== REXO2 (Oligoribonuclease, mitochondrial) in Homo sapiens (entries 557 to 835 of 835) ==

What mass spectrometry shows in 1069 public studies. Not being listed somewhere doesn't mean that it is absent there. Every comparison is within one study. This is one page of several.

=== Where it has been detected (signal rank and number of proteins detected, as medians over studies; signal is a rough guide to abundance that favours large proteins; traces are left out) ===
  HSMM-C3 cells; no. 2500 of 4100 (1 study)
  meninges; no. 2200 of 3100 (1 study)
  microglia; no. 3300 of 7200 (1 study)
  Huh7 cells (Homo sapiens with SARS coronavirus); no. 3100 of 6500 (1 study)
  cardiac microtissue; no. 2200 of 3300 (1 study)
  SH-SY5Y cells; no. 3400 of 7500 (9 studies, middle half 3000 to 3500)
  CuFi-5 cells; no. 2400 of 3700 (1 study)
  pancreatic neuroendocrine neoplasm; no. 3300 of 7000 (1 study)
  hepatocyte spheroids; no. 2300 of 3400 (2 studies, 2000 to 2500)
  EOL-1 cells; no. 3000 of 5900 (1 study)
  HFF cells infected with parasites (Toxoplasma gondii with Homo sapiens); no. 2500 of 4000 (1 study)
  HSC-6 cells; no. 2300 of 3200 (1 study)
  tumor; no. 3100 of 6200 (1 study)
  PL-21 cells; no. 3000 of 5700 (1 study)
  memory T cells; no. 3000 of 5500 (1 study)
  monocyte-derived macrophages; no. 3000 of 5800 (3 studies, 3000 to 3700)
  LOUCY cells; no. 2400 of 3600 (1 study)
  TIG-3 cells; no. 3300 of 6700 (1 study)
  KM12L4a cells; no. 3000 of 5600 (1 study)
  olfactory bulb; no. 2300 of 3300 (1 study)
  renal proximal tubular epithelial cells; no. 3500 of 7500 (1 study)
  3D bone model; no. 2300 of 3300 (1 study)
  CD4+ T cells; no. 3600 of 7700 (2 studies, 3200 to 4000)
  renal proximal tubular epithelial cells (Homo sapiens with BK polyomavirus); no. 3500 of 7500 (1 study)
  prefrontal cortex; no. 3800 of 8500 (1 study)
  neurons; no. 3100 of 5800 (1 study)
  peripheral blood leukemia cells; no. 3100 of 5600 (3 studies, 3100 to 3200)
  adrenal gland; no. 3300 of 6300 (3 studies, 1800 to 4200)
  pancreatic islets; no. 3100 of 5800 (2 studies, 2900 to 3300)
  cerebral cortex; no. 3100 of 5600 (3 studies, 3000 to 3400)
  MV4-11 cells; no. 3400 of 6700 (4 studies, 3000 to 3900)
  double-positive cells; no. 3200 of 5800 (1 study)
  urothelial cells (Homo sapiens with BK polyomavirus); no. 3700 of 7500 (1 study)
  cerebral organoids; no. 3400 of 6500 (4 studies, 2400 to 4300)
  urothelial cells; no. 3700 of 7500 (1 study)
  THP-1 macrophages; no. 3200 of 5600 (4 studies, 2300 to 3600)
  jejunal enterocytes; no. 3400 of 6200 (1 study)
  liver spheroids; no. 3300 of 5900 (1 study)
  iPSC-derived retinal pigment epithelium; no. 3700 of 7600 (1 study)
  white matter; no. 3100 of 5200 (2 studies, 2000 to 4300)
  THP-1 macrophages (Homo sapiens with Vaccinia virus); no. 3700 of 7200 (1 study)
  Hep3B2.1-7 cells; no. 3500 of 6600 (1 study)
  metastatic pancreatic ductal adenocarcinoma tumor; no. 3600 of 7000 (1 study)
  peripheral blood AML blasts; no. 3200 of 5500 (1 study)
  neural progenitor cells; no. 3700 of 7300 (3 studies, 3200 to 4400)
  high-grade glioma; no. 2900 of 4600 (1 study)
  A549-ACE2 cells (Homo sapiens with Severe acute respiratory syndrome coronavirus 2); no. 3300 of 5700 (3 studies, 2100 to 3400)
  HCCLM3 cells; no. 3300 of 5800 (1 study)
  TT cells; no. 3900 of 8100 (1 study)
  WaGa cells (Homo sapiens with Merkel cell polyomavirus); no. 2800 of 4200 (1 study)
  HEK293A cells; no. 2900 of 4400 (1 study)
  A549-ACE2 cells; no. 3300 of 5700 (3 studies, 2100 to 3400)
  cortical organoids; no. 3100 of 4800 (1 study)
  AML blasts; no. 3400 of 5800 (2 studies, 3300 to 3400)
  iPSC-derived cardiac cells; no. 3700 of 6800 (1 study)
  dentate gyrus; no. 3100 of 4900 (1 study)
  KYSE-270 cells; no. 4100 of 8300 (1 study)
  N/TERT-1 keratinocytes; no. 3800 of 6900 (1 study)
  LGG275 astrocytoma cells; no. 3300 of 5300 (1 study)
  TEX cells; no. 3700 of 6800 (1 study)
  pancreatic cancer cells; no. 3800 of 7000 (2 studies, 3700 to 3900)
  PEO1 cells; no. 3600 of 6300 (1 study)
  anterior lens capsule; no. 3400 of 5500 (1 study)
  A549-ACE2 cells (Homo sapiens with Severe acute respiratory syndrome-related coronavirus); no. 3500 of 5700 (1 study)
  pelvis bone marrow; no. 3400 of 5500 (1 study)
  NCI-H660 cells; no. 4500 of 9500 (1 study)
  HBEC3-KT cells; no. 3200 of 4600 (1 study)
  Ewing sarcoma xenograft tumors (Homo sapiens with Mus musculus); no. 3600 of 5600 (1 study)
  OV81.2 cells; no. 4100 of 7200 (1 study)
  hippocampus; no. 3300 of 4800 (1 study)
  iPSC-derived macrophages; no. 4100 of 7200 (2 studies, 3100 to 5200)
  medulloblastoma; no. 4300 of 7700 (2 studies, 3900 to 4700)
  jejunal enteroids; no. 4000 of 6700 (1 study)
  MEL202 R625G-DEG cells; no. 4600 of 7900 (1 study)
  OV231 cells; no. 4400 of 7200 (1 study)
  iPSC-derived microglia; no. 4200 of 6700 (2 studies, 3700 to 4800)
  medulloblastoma tumor; no. 4700 of 8300 (1 study)
  iPSC-derived neural cells; no. 4700 of 8300 (1 study)
  jejunal mucosa; no. 4200 of 6400 (1 study)
  peripheral blood mononuclear cells; no. 4200 of 6300 (3 studies, 3200 to 4300)
  iPSC-derived midbrain progenitor cells; no. 4400 of 6700 (1 study)
  fibroblasts (Homo sapiens with Human betaherpesvirus 5); no. 4400 of 6900 (1 study)
  iPSC-derived neuronal cells; no. 4700 of 7600 (1 study)
  mammary xenograft tumor (Homo sapiens with Mus musculus); no. 4900 of 8100 (1 study)
  patient-derived tumoroids; no. 4400 of 6600 (1 study)
  hESC-derived organoids; no. 5000 of 7200 (1 study)
  RC-K8 cells; no. 5400 of 7800 (1 study)

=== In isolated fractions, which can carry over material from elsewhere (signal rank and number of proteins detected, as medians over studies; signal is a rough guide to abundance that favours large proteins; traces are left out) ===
  MDA-MB-231 cells, cytosol; no. 390 of 4200 (1 study)
  liver, mitochondria; no. 160 of 520 (1 study)
  SW480 cells, culture medium; no. 470 of 3700 (2 studies, 450 to 480)
  MDA-MB-231 cells, culture medium; no. 390 of 2500 (2 studies, 190 to 590)
  COLO 205 cells, culture medium; no. 400 of 2200 (1 study)
  HUVEC, culture medium; no. 480 of 3100 (1 study)
  engineered vascular tissue, soluble extract; no. 820 of 8100 (1 study)
  BxPC-3 cells, culture medium; no. 500 of 2600 (1 study)
  pancreatic stellate cells, culture medium; no. 490 of 2100 (1 study)
  fibroblasts, cytosol; no. 830 of 6100 (1 study)
  bone marrow mesenchymal stromal cells, culture medium; no. 470 of 1900 (1 study)
  IMR-90 cells, soluble fraction; no. 900 of 7100 (1 study)
  JEG-3 cells, extracellular vesicles; no. 450 of 1600 (1 study)
  foreskin fibroblasts, cytoplasm; no. 870 of 5900 (1 study)
  fibroblasts, cytosol (Homo sapiens with Murine respirovirus); no. 880 of 5900 (1 study)
  HCT116 cells, culture medium; no. 560 of 2400 (1 study)
  umbilical vein endothelial cells, mitochondria; no. 660 of 2900 (1 study)
  dental pulp stem cells, culture medium; no. 590 of 2300 (1 study)
  MDA-MB-231 cells, membranes; no. 820 of 4300 (1 study)
  stem cells from human exfoliated deciduous teeth, culture medium; no. 580 of 2100 (1 study)
  K562 cells, mitochondria; no. 720 of 3100 (1 study)
  LoVo cells, culture medium; no. 590 of 2100 (1 study)
  pancreatic cancer cell lines, culture medium; no. 850 of 4100 (1 study)
  U2OS cells, mitochondria-enriched membranes; no. 830 of 3900 (1 study)
  HT-29 cells, culture medium; no. 630 of 2200 (1 study)
  RKO cells, culture medium; no. 660 of 2200 (1 study)
  seminal plasma, extracellular vesicles; no. 670 of 2200 (1 study)
  lung cancer cell lines, culture medium; no. 960 of 4100 (1 study)
  ASC52telo cells, extracellular vesicles; no. 920 of 3700 (1 study)
  U2OS cells, mitochondrial membranes; no. 920 of 3600 (1 study)
  vascular smooth muscle cells, extracellular vesicles; no. 960 of 3900 (1 study)
  LS1034 cells, culture medium; no. 1200 of 5700 (1 study)
  colorectal cancer cell lines, culture medium; no. 1100 of 4100 (1 study)
  cancer-associated fibroblasts, culture medium; no. 1100 of 4100 (1 study)
  colorectal cancer organoids, culture medium; no. 1100 of 3700 (1 study)
  HBEC34-KT cells, culture medium; no. 1300 of 5000 (1 study)
  HEK293F cells, cytoplasm; no. 1600 of 5700 (1 study)

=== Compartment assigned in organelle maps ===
  mitochondrion; MRC-5 cells, HFFF2 cells, liver, HEK293 cells, SGBS adipocytes
  cytosol; U2OS cells, NCI-H2009 cells, SGBS preadipocytes, A549 cells

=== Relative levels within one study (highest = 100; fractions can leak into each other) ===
  pleura cancer cell lines 100, thyroid cancer cells 74, prostate cancer cell lines 74, haematopoietic and lymphoid cancer cell lines 65, down to biliary tract cancer cell lines 26
  HCC1569 cells 100, HCC1937 cells 69, HCC1187 cells 65, BT-549 cells 65, down to MCF7 cells 30
  BT-20 cells 100, T47D cells 71, HCC38 cells 69, SUM149PT cells 60, down to MCF7 cells 27
  MDA-MB-231 cells 100, HCC1937 cells 76, MDA-MB-468 cells 71, BT-549 cells 63, down to MDA-MB-453 cells 39
  induced pluripotent stem cells 100, neural progenitor cells 34
  hepatic stellate cells 100, liver sinusoidal endothelial cells 78, hepatocytes 17, Kupffer cells 7
  foreskin fibroblasts 100, induced pluripotent stem cells 50, embryoid bodies 27
  foreskin fibroblasts 100, embryonic stem cells 62, embryoid bodies 38
  ECRF24 cells 100, ACHN cells 30, Caki-1 cells 29, A-498 cells 22, down to Caki-2 cells 20
  SET-2 cells 100, KG-1a cells 96, HEL92.1.7 cells 87, ME-1 cells 82, down to SD-1 cells 5
  A375 cells 100, SK-MEL-3 cells 88, RPMI-7951 cells 82, G-361 cells 56, down to SH-4 cells 30
  Jurkat cells 100, A3 cells 84, Kasumi-10 cells 82, TANOUE cells 82, down to COG-LL-356h cells 22
  SU.86.86 cells 100, COR-L24 cells 60, TT cells 42, KYSE-270 cells 33
  foreskin fibroblasts 100, 2102Ep cells 48, embryonic stem cells 29
  iPSC-derived endothelial cells 100, HUVEC 77, induced pluripotent stem cells 22
  fractions of trophectoderm stem cells: extracellular vesicles 100, whole 98, nanovesicles 33
  U2OS cells 100, RPE1 cells 52, HCT116 cells 38, HEK293T cells 28
  SNU-182 cells 100, HLE cells 79, HuH-6 cells 56, SNU-387 cells 53, down to Hep3B cells 17
  BLM cells 100, K562 cells 67, LPS141 cells 61, NCI-H1975 cells 60, down to MCF7 cells 9
  PANC-1 cells 100, Panc 10.05 cells 87, HPAC cells 87, SW1990 cells 77, down to MIA PaCa-2 cells 35
  SNU-182 cells 100, HLE cells 80, Huh-6 cells 56, SNU-387 cells 52, down to Hep3B cells 17
  astrocytes 100, GIN28 cells 93, GIN31 cells 77, GIN8 cells 40
  GIN28 cells membranes 100, astrocytes membranes 76, GIN31 cells membranes 68, GIN8 cells membranes 38
  pancreatic stellate cells 100, PANC-1 and stellate cell co-culture 29, PANC-1 cells 26
  pancreatic stellate cells 100, PANC-1 and stellate cell co-culture 43, PANC-1 cells 37
  SK-OV-3 cells 100, KURAMOCHI cells 100, JHOC-5 cells 83, ES-2 cells 66, down to IGROV1 cells 26
  fractions of neural stem cells: cytosol 100, whole 78, nucleus 19
  MOLM-16 cells 100, K562 cells 59, NOMO-1 cells 26
  MDA-MB-231 cells 100, BT-549 cells 51, MCF10A cells 41
  fractions of HEK293T cells: whole 100, microsomes 64, REEP5-positive ER membrane vesicles 25
  fractions of HEK293T cells: SEC61b-positive ER membrane vesicles 100, whole 34, microsomes 25
  fractions of MDA-MB-231 cells: motile vesicles 100, blebbisomes 69, large extracellular vesicles 66, small extracellular vesicles 14

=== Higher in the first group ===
  human A673 Ewing sarcoma cells with doxycycline-inducible EWSR1-FLI1 shRNA; doxycycline-induced EWSR1-FLI1 knockdown vs untreated: 1.6x (n=3)
  primary B cells isolated from human peripheral blood and cultured; EBV infection (2 days) vs uninfected: 1.8x (n=3)
  primary B cells isolated from human peripheral blood and cultured; EBV infection (4 days) vs uninfected: 1.3x (n=3)
  laser-microdissected epithelial cells from human fallopian tube lesions and high-grade serous carcinoma; invasive carcinoma vs FOXJ1-negative epithelium: 1.7x (n=6)
  patient-derived GNS166 glioma stem cells cultured as adherent neural stem cell cultures; 5 µM FRB44 vs untreated: 1.7x (n=4)
  human HaCaT keratinocytes; high-irradiance red light vs dark control: quantified only in red light (n=4)
  human HEK293 Flp-In T-REx cells; ATP5MG-tFT expression vs no fusion protein: quantified only in ATP5MG-tFT (n=4)
  human HEK293 wild-type cells; hypoxia (1% O2, 1 week) vs normoxia (21% O2): 1.9x (n=3)
  hepatic progenitor cells (day 9 of differentiation) derived from human embryonic stem cells; HNF4A DNA-binding domain deletion vs wild type, at day 9: 1.7x (n=4)
  human hTERT RPE-1 retinal pigment epithelial cells; ionizing radiation-induced senescence vs proliferating cells: 1.6x (n=4)
  human Huh7.5 hepatoma cells transduced with lentivirus; dengue virus 2 infection vs mock, in empty-vector control cells: 1.7x (n=5)
  proliferative early-passage human IMR90 lung fibroblasts; Inflachromene (5 days) vs untreated: 1.7x (n=3)
  proliferative early-passage human IMR90 lung fibroblasts; serum starvation (0.01% FBS, 1 day) vs complete medium: 1.6x (n=3)
  human iPSC-derived cardiomyocytes; day 60 vs day 5 of maturation, cTnC D65A mutant: 3.1x (n=3)
  human iPSC-derived endothelial cells vs human induced pluripotent stem cells; iPSC-derived endothelial cells (day 21) vs undifferentiated iPSCs: 4.3x (n=3)
  human K029A melanoma cells; chronic BRAF-inhibitor resistant vs parental, both DMSO-treated: 1.6x (n=3)
  NP-40-soluble proteins of human K562 cells; heat shock (1 h recovery) vs mock shock: 1.3x (n=3)
  human LNCaP prostate cancer cells vs human RWPE-1 benign prostate epithelial cells; LNCaP prostate cancer cells vs benign RWPE-1 cells, both in MEM: 1.6x (n=3)
  human MCF10A cells; TGF-β1 (10 days) vs untreated: 1.4x (n=2)
  human MCF7 breast cancer cells; STARD7 shRNA knockdown vs control shRNA: quantified only in STARD7 knockdown (n=3)
  human MDA-MB-231 breast cancer cells; palbociclib (7 days) vs DMSO, serum-free medium for the last 24 h: 1.5x (n=3)
  serum-free culture medium of human MDA-MB-231 breast cancer cells; palbociclib (7 days) vs DMSO: 1.6x (n=3)
  human MDA-MB-231 breast cancer cells vs human MCF-10A breast epithelial cells; MDA-MB-231 triple-negative breast cancer cells vs non-tumorigenic MCF-10A cells: 2.4x (n=9)
  human MM.1S multiple myeloma cells; E14 (1 µM, 18 h) vs DMSO: 1.8x (n=4)
  human MRC-5 lung fibroblast cells; baicalein vs control, both stimulated with TGF-β1: 1.5x (n=3)
  human OMM2.5 uveal melanoma cells expressing Cas9 with a doxycycline-inducible CDS2 sgRNA; doxycycline-induced CDS2 knockout vs DMSO vehicle: 1.4x (n=3)
  human high-grade serous ovarian cancer cells; BCL2 inhibitor (72 h) vs DMSO: 1.6x (n=3)
  human PANC-1 pancreatic cancer cells; RMC-7977 (168 h) vs DMSO: 1.6x (n=3)
  pancreatic cells differentiated in vitro from human embryonic stem cell line HUES8; day 59 duct-like organoids vs day 13 pancreatic progenitors: 2.1x (n=3)
  human PaTu-8902 pancreatic cancer cells; 5 uM brequinar (7 days) vs DMSO: 1.4x (n=3)
  human PC-3 prostate cancer cells; long-term zinc treatment vs untreated: 1.5x (n=3)
  human PC3 prostate cancer cells vs human RWPE-1 benign prostate epithelial cells; PC3 prostate cancer cells vs benign RWPE-1 cells, both in MEM: 2.1x (n=3)
  in vitro differentiated human SGBS adipocytes; 10 µM TBBPA vs DMSO (8 days): 1.9x (n=4)
  human SKBR3 cells; 10-fold excess cysteine vs complete medium (24 h): 1.6x (n=3)
  tissue-engineered human veins; reconditioning with whole blood vs decellularized: 1.8x (n=15)
  human VL-17A cells (HepG2 derivative overexpressing alcohol dehydrogenase and CYP2E1); 100 mM ethanol for 48 h vs untreated: 1.6x (n=5)
  human WERI-RB1 retinoblastoma cells; etoposide-resistant WERI-ETOR vs parental WERI-RB1: 2.3x (n=5)

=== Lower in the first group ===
  primary B cells isolated from human peripheral blood and cultured; EBV infection (14 days) vs uninfected: 2.3x (n=3)
  primary B cells isolated from human peripheral blood and cultured; EBV infection (28 days) vs uninfected: 2.9x (n=3)
  10-week cortical organoids differentiated from human induced pluripotent stem cells vs human induced pluripotent stem cells (UCLiOO017-A-1 line); cortical organoids (IDMA medium) vs undifferentiated iPSCs: 4.6x (n=3)
  10-week cortical organoids differentiated from human induced pluripotent stem cells vs human induced pluripotent stem cells (UCLiOO017-A-1 line); cortical organoids (BrainPhys medium) vs undifferentiated iPSCs: 2.5x (n=3)
  adipocytes differentiated in culture from stromal vascular fraction cells of human subcutaneous adipose tissue; rosiglitazone vs solvent control: 1.9x (n=7)
  embryoid bodies differentiated from human hi12 iPSCs vs human hi12 induced pluripotent stem cells; embryoid bodies vs iPSCs: 1.9x (n=3)
  embryoid bodies differentiated from human H9 embryonic stem cells vs human H9 embryonic stem cells; embryoid body differentiation vs undifferentiated stem cells: 1.6x (n=3)
  primary normal human epidermal keratinocytes (NHEK) expanded in culture; UVA irradiation (7 days) vs unirradiated: quantified only in control 7 d (n=3)
  human HCT116 colorectal cancer cells; CSC-enriched spheroids in serum-free 3D culture vs adherent parental cells in serum-containing medium: 2.4x (n=3)
  human HFF-1 foreskin fibroblasts; HCMV infection (72 h) vs mock, in wild-type cells: 1.6x (n=4)
  human HFFF-TERT fibroblasts; MG132 (from 2 h after infection) vs no MG132, in vaccinia virus infection at 12 h: 1.3x (n=3)
  induced hepatocytes differentiated from human iPSCs in culture vs human induced pluripotent stem cells; induced hepatocytes vs iPSCs, both control: 1.6x (n=5)
  human hiPSC-derived Ngn2-induced neurons vs human hiPSCs; Ngn2-induced neurons (18 days) vs hiPSCs: 6.7x (n=2)
  H9 human embryonic stem cells differentiating into induced neurons by NGN2 induction; day 1 vs day 0 of neuronal differentiation: 1.3x (n=2)
  H9 human embryonic stem cells differentiating into induced neurons by NGN2 induction; day 2 vs day 0 of neuronal differentiation: 1.7x (n=2)
  H9 human embryonic stem cells differentiating into induced neurons by NGN2 induction; day 4 vs day 0 of neuronal differentiation: 2.4x (n=2)
  H9 human embryonic stem cells differentiating into induced neurons by NGN2 induction; day 6 vs day 0 of neuronal differentiation: 3.7x (n=2); this study has 3 more such comparisons
  human iPSC-derived cells carrying doxycycline-inducible NGN2, cultured feeder-free; day 7 of neuronal induction vs undifferentiated iPSCs: 2.5x (n=3)
  human iPSC-derived cells carrying doxycycline-inducible NGN2, cultured feeder-free; day 14 of neuronal induction vs undifferentiated iPSCs: 3.1x (n=3)
  human induced pluripotent stem cells 201B7 vs human dermal fibroblasts HDF1388 in culture; iPSC 201B7 vs parental dermal fibroblasts: 1.7x (n=3)
  human KOLF2.1J iPSCs differentiated into neurons in culture; day 3 of neuronal differentiation vs undifferentiated iPSCs: 1.9x (n=5)
  human KOLF2.1J iPSCs differentiated into neurons in culture; day 7 of neuronal differentiation vs undifferentiated iPSCs: 2.7x (n=5)
  human KOLF2.1J iPSCs differentiated into neurons in culture; day 10 of neuronal differentiation vs undifferentiated iPSCs: 2.7x (n=5)
  human KOLF2.1J iPSCs differentiated into neurons in culture; day 14 of neuronal differentiation vs undifferentiated iPSCs: 2.4x (n=5); this study has 2 more such comparisons
  human NGN3-inducible iPSC-derived neurons (NGN3m line) differentiated in culture; day 5 vs day 0 of doxycycline-induced NGN3 differentiation: 4x (n=3)
  human NGN3-inducible iPSC-derived neurons (NGN3m line) differentiated in culture; day 5 vs day 3 of doxycycline-induced NGN3 differentiation: 2.9x (n=3)
  human Ff-I01 iPSCs differentiated into hepatocyte-like cells in 2D culture; day 4 of differentiation vs day 0 iPSCs: 2.2x (n=2)
  human Ff-I01 iPSCs differentiated into hepatocyte-like cells in 2D culture; day 7 of differentiation vs day 0 iPSCs: 3.8x (n=3)
  human Ff-I01 iPSCs differentiated into hepatocyte-like cells in 2D culture; day 9 of differentiation vs day 0 iPSCs: 3.8x (n=3)
  human Ff-I01 iPSCs differentiated into hepatocyte-like cells in 2D culture; day 11 of differentiation vs day 0 iPSCs: 3.3x (n=3); this study has 3 more such comparisons
  human jejunal enteroids derived from adult stem cells; basal-out suspension culture vs Matrigel culture, both in differentiation medium for 6 days: 3.8x (n=4)
  immortalized human KM155C25 skeletal muscle satellite cells; differentiation day 1 (24 h) vs proliferating myoblasts (day -1): 1.3x (n=3)
  immortalized human KM155C25 skeletal muscle satellite cells; differentiation day 2 (48 h) vs proliferating myoblasts (day -1): 1.6x (n=3)
  immortalized human KM155C25 skeletal muscle satellite cells; differentiation day 3 (72 h) vs proliferating myoblasts (day -1): 1.7x (n=3)
  immortalized human KM155C25 skeletal muscle satellite cells; differentiation day 4 (96 h) vs proliferating myoblasts (day -1): 1.8x (n=3)
  human LUHMES cells differentiated towards neurons in culture; day 15 of differentiation vs day 0, wild type: 4.3x (n=3)
  human NCI-H510 small cell lung cancer cells with doxycycline-inducible ONECUT2; ONECUT2 induction with doxycycline vs uninduced: 1.6x (n=4)
  neural progenitor cells differentiated from human induced pluripotent stem cells vs human induced pluripotent stem cells; neural progenitor cells vs pluripotent stem cells: 2.9x (n=6)
  3D neural stem cell spheroids derived from human SBAD2 iPSCs by neural induction vs human SBAD2 induced pluripotent stem cells; day 21 neural stem cells vs day 0 iPSCs: quantified only in hiPSC D0 (n=5)
  human ReNcell neural stem cells differentiated into neurons; day 3 vs day 0 of neuronal induction, 2D culture: 1.7x (n=2)
  human ReNcell neural stem cells differentiated into neurons; day 8 vs day 0 of neuronal induction, 2D culture: 1.8x (n=2)
  human ReNcell neural stem cells differentiated into neurons; day 18 vs day 0 of neuronal induction, 2D culture: 1.6x (n=2)
  human ReNcell neural stem cells differentiated into neurons; day 3 vs day 0 of neuronal induction, 3D culture: 1.5x (n=2); this study has 2 more such comparisons
  in vitro differentiated human SGBS adipocytes; rosiglitazone vs DMSO (8 days): 1.5x (n=3)
  human SH-SY5Y neuroblastoma cells; differentiated vs undifferentiated, wild type: 1.5x (n=3)
  human pluripotent stem cells differentiating into cerebral organoids; 4 days vs 0 min of differentiation: 1.7x (n=4)
  human pluripotent stem cells differentiating into cerebral organoids; 8 days vs 0 min of differentiation: 2.1x (n=4)
  patient-derived SU-DIPGXIII diffuse midline glioma cells; FB23-2 (8 µM, 24 h) vs DMSO: quantified only in DMSO control (n=3)
  human naive pluripotent stem cells differentiated in 2D culture toward trophectoderm; 2% DMSO vs N2B27 medium without DMSO: 2.1x
  human U251 glioblastoma cells under continuous temozolomide treatment; temozolomide for 6 days vs untreated: 2.8x (n=5)

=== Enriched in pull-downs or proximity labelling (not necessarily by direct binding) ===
  streptavidin pull-downs of biotinylated proteins from human cells with doxycycline-inducible TurboID fusions; RAF1-TurboID vs GFP-TurboID, both in full medium: quantified only in RAF1 full medium (n=3)
  streptavidin pull-downs of biotinylated proteins from human cells with doxycycline-inducible TurboID fusions; RAF1-TurboID vs GFP-TurboID, both serum starved for 20 h: quantified only in RAF1 serum starved (n=3)
  streptavidin pull-downs of biotinylated proteins from human cells with doxycycline-inducible TurboID fusions; RAF1-TurboID vs GFP-TurboID, both amino acid starved for 30 min: quantified only in RAF1 AA starved (n=3)
  streptavidin pull-downs of biotinylated proteins from human cells with doxycycline-inducible TurboID fusions; RAF1 K375M-TurboID vs GFP-TurboID, both in full medium: quantified only in K375M full medium (n=3)
  streptavidin pull-downs from human HEK293T cell lysate; Ap3A photoaffinity probe with UV vs beads only: quantified only in Ap3A probe (n=3)
  streptavidin pull-downs from human HEK293T cell lysate; Ap3A photoaffinity probe with UV vs without UV: quantified only in Ap3A probe (n=3)

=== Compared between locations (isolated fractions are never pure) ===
  Homo sapiens; embryonal carcinoma cells vs foreskin fibroblasts: 2x lower (n=3)
  Homo sapiens A549 cells; late vs early endosomes, infected without amphotericin B: 2.2x higher (n=3)
  Homo sapiens CD4+ T cells; membrane/organelle fraction vs cytosol, resting cells: 1.8x higher (n=3)
  conditioned medium of human DiFi colorectal cancer cells; supermeres vs extracellular vesicle pellet, 2D culture: quantified only in Supermere 2D (n=3)
  conditioned medium of human DiFi colorectal cancer cells; supermeres vs extracellular vesicle pellet, 3D culture: 4.2x higher (n=3)
  Homo sapiens; embryonic stem cells vs foreskin fibroblasts: 3.2x lower (n=3)
  Homo sapiens; fibroblasts vs iPSCs: 2x higher (n=3)
  Homo sapiens; foreskin fibroblasts vs H9 embryonic stem cells: 1.6x higher (n=3)
  Homo sapiens; foreskin fibroblasts vs HS980 embryonic stem cells: 1.5x higher (n=3)
  Homo sapiens foreskin fibroblasts; nuclear vs cytoplasmic fraction, mock-infected: 8.1x lower (n=3)
  Homo sapiens; immortalized HCMEC/D3 cells vs primary HBMVEC: 1.6x lower (n=3)
  Homo sapiens HEK293F cells; nuclear fraction vs cytoplasmic fraction: quantified only in cytoplasm input (n=4)
  human HEK293T cells expressing cleavable epitope-tagged REEP5; microsomes vs cell lysate: 1.6x lower (n=3)
  Homo sapiens; hepatic stellate cells vs hepatocytes: 6x higher (n=3)
  Homo sapiens; HLE cells vs PH5CH hepatocytes: 2.3x higher (n=3)
  Homo sapiens; HUVECs vs iPSCs: 3.2x higher (n=3)
  Homo sapiens; KURAMOCHI vs OVSAHO cells: 2.5x higher (n=6)
  Homo sapiens; KURAMOCHI vs NIHOVCAR3 cells: 3.1x higher (n=6)
  Homo sapiens; liver sinusoidal endothelial cells vs hepatocytes: 4.6x higher (n=3)
  extracellular vesicles from human MDA-MB-231 breast cancer cells; MoVes vs small EVs: 7.4x higher (n=3)
  human neural stem cells; nucleus vs whole cell input: 3.7x lower (n=4)
  human neural stem cells; nucleus vs cytosol: 4.8x lower (n=4)
  Homo sapiens; hSYN1::dTomato+ neurons vs SOX2::EGFP+ progenitors at day 120: 1.3x lower (n=3)
  Homo sapiens; PC3 vs 22RV1 cells, both vehicle controls in full medium: 2.5x higher (n=2)
  Homo sapiens; RKO cells vs iPSCs: 1.4x higher (n=3)
  Homo sapiens; skull vs pelvis: 1.7x higher (n=15)
  Homo sapiens trophectoderm stem cells; extruded nanovesicles vs whole cell lysate: 3.5x lower (n=5)

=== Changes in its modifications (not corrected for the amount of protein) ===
  K148 acetylation (Q9Y3B8): human HAP1 cells; HDAC3 knockout with catalytically inactive HDAC3 vs wild type: 1.8x lower (n=3)